Pdha1 (Pyruvate dehydrogenase E1 component subunit alpha, somatic form, mitochondrial), Rattus norvegicus

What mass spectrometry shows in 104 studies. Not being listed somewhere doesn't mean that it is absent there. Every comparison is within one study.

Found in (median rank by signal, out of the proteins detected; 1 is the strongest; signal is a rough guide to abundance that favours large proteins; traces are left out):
• atrial cardiomyocytes [rank 63 of 4400 (1 study)]
• cerebellum molecular layer [rank 72 of 5100 (1 study)]
• cerebellar white matter [rank 91 of 4900 (1 study)]
• frontal cortex [rank 100 of 5800 (2 studies, 91 to 110)]
• medial prefrontal cortex [rank 91 of 4500 (1 study)]
• heart [rank 64 of 2000 (10 studies, middle half 58 to 110)]
• spinal cord [rank 120 of 5500 (4 studies, 72 to 240)]
• medial amygdala [rank 130 of 4500 (1 study)]
• nucleus accumbens [rank 160 of 5900 (2 studies, 130 to 180)]
• heart ventricle [rank 94 of 2100 (1 study)]
• heart left ventricle [rank 110 of 3000 (4 studies, 86 to 140)]
• neocortex [rank 120 of 3300 (1 study)]
• kidney [rank 140 of 4000 (6 studies, 85 to 240)]
• brain [rank 120 of 2800 (6 studies, 71 to 190)]
• right ventricle [rank 70 of 1000 (1 study)]
• hippocampus [rank 140 of 4000 (11 studies, middle half 120 to 180)]
• skeletal muscle [rank 120 of 2600 (2 studies, 95 to 150)]
• muscle [rank 97 of 1400 (1 study)]
• cardiomyocytes [rank 160 of 3500 (4 studies, 90 to 300)]
• tibialis anterior muscle [rank 75 of 640 (1 study)]
• trigeminal ganglion [rank 210 of 4800 (1 study)]
• oligodendrocyte precursor cells [rank 200 of 3400 (1 study)]
• cerebral cortex [rank 250 of 3900 (1 study)]
• spinal dorsal horn [rank 170 of 1700 (1 study)]
• submandibular gland [rank 300 of 4700 (1 study)]
• cortical neurons [rank 330 of 4700 (1 study)]
• lateral septum [rank 300 of 3800 (1 study)]
• NR8383 macrophages [rank 190 of 1300 (1 study)]
• plantaris muscle [rank 170 of 1100 (1 study)]
• gastrocnemius muscle [rank 110 of 400 (1 study)]
• NR8383 cells [rank 380 of 3700 (2 studies, 180 to 570)]
• cochlea [rank 320 of 2000 (1 study)]
• primitive heart tube [rank 620 of 7100 (1 study)]
• prostate [rank 470 of 3900 (1 study)]
• cultured neuronal cells [rank 600 of 6300 (1 study)]
• lung [rank 560 of 5100 (3 studies, 500 to 570)]
• ependymal cells [rank 270 of 1100 (1 study)]
• bone marrow mesenchymal stromal cells [rank 710 of 7300 (1 study)]
• cardiac fibroblasts [rank 460 of 2800 (1 study)]
• C6 cells [rank 300 of 1100 (2 studies, 250 to 350)]
• liver [rank 480 of 2700 (12 studies, middle half 410 to 540)]
• retina [rank 260 of 690 (1 study)]
• INS-1E cells [rank 790 of 6300 (2 studies, 720 to 860)]
• colon [rank 430 of 1800 (1 study)]
• INS-1 832/13 cells [rank 600 of 3200 (1 study)]
• astrocytes [rank 660 of 3700 (1 study)]
• neurointermediate lobe of pituitary [rank 980 of 7400 (2 studies, 810 to 1100)]
• INS-1 cells [rank 820 of 5000 (1 study)]
• cerebrospinal fluid [rank 400 of 990 (1 study)]
• spleen [rank 700 of 2600 (1 study)]
• heart primordium [rank 1200 of 7200 (1 study)]
• RCS cells [rank 950 of 3400 (1 study)]
• liver microtissues [rank 530 of 880 (1 study)]
• PC12 cells [rank 1200 of 3700 (2 studies, 830 to 1500)]
• testis [rank 1300 of 3000 (4 studies, 640 to 1500)]
• ovary [rank 1200 of 2400 (1 study)]
• biotube graft [rank 1100 of 1600 (1 study)]

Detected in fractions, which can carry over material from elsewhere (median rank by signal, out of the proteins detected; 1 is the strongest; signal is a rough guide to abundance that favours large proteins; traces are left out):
• frontal cortex, synaptosomes [rank 63 of 6700 (1 study)]
• heart, mitochondria [rank 45 of 790 (1 study)]
• striatum, membranes [rank 91 of 2400 (1 study)]
• cardiomyocytes, membranes and myofilaments [rank 91 of 1500 (1 study)]
• cultured neurons, membranes [rank 120 of 2300 (1 study)]
• INS-1E cells, membranes [rank 340 of 9300 (1 study)]
• liver, microsomes [rank 330 of 5400 (1 study)]
• prefrontal cortex, non-synaptic mitochondria [rank 240 of 960 (1 study)]
• outer renal cortex, depleted of abundant proteins [rank 360 of 1500 (1 study)]
• prefrontal cortex, cytosol [rank 330 of 1200 (2 studies, 330 to 340)]
• juxtamedullary renal cortex, depleted of abundant proteins [rank 420 of 1500 (1 study)]
• INS-1E cells, nucleus [rank 1600 of 9300 (1 study)]

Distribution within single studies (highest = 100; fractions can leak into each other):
• heart 100, skeletal muscle 50, brain 33, kidney 26, down to testis 1
• kidney 100, skeletal muscle 82, lung 15, testis 5
• brain 100, kidney 96, liver 38, testis 8
• fractions of INS-1E cells: membranes 100, whole 33, nucleus 20

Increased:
• ZSF1 obese HFpEF vs WKY control [liver of rats]: 1.6-fold (n=5)

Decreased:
• Tbx18 transduction vs GFP transduction [neonatal rat ventricular myocytes in culture]: 1.3-fold (n=5)
• VAMP7 knockout vs wild type [secreted proteins in the culture medium of rat PC12 cells]: 4.2-fold (n=3)

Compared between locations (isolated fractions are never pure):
• synaptic vesicle fraction vs synaptosome fraction [Rattus norvegicus brain]: 200-fold lower (n=3)
• brain vs liver [Rattus norvegicus]: 3-fold higher (n=3)
• cardiac fibroblasts vs cardiomyocytes [Rattus norvegicus]: 2.4-fold lower (n=3)
• defect callus with scaffold vs contralateral bone, diabetic rats, 21 days [femoral bone tissue of rats]: 1.5-fold higher (n=4)
• membrane fraction vs total lysate [Rattus norvegicus INS-1E cells]: 2.3-fold higher (n=3)
• nucleus vs total lysate [Rattus norvegicus INS-1E cells]: 1.7-fold lower (n=3)
• kidney vs lung [Rattus norvegicus]: 7-fold higher (n=8, technical repeats)
• kidney vs liver [Rattus norvegicus]: 2.5-fold higher (n=3)
• liver vs brain [Rattus norvegicus]: 4.5-fold lower (n=8, technical repeats)
• lung vs kidney [Rattus norvegicus]: 7.3-fold lower (n=4)
• skeletal muscle vs liver, both fresh frozen [Rattus norvegicus]: 7.7-fold higher (n=4)
• testis vs liver, both fresh frozen [Rattus norvegicus]: 8.2-fold lower (n=4)
• testis vs kidney [Rattus norvegicus]: 21-fold lower (n=4)
• testis vs liver [Rattus norvegicus]: 3.1-fold lower (n=3)

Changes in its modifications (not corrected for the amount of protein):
• S293 phosphorylation (P26284): DNP vs untreated [differentiated rat L6 myotubes]: 4.7-fold lower (n=4)
• S300 phosphorylation (P26284): DNP vs untreated [differentiated rat L6 myotubes]: 4.3-fold lower (n=4)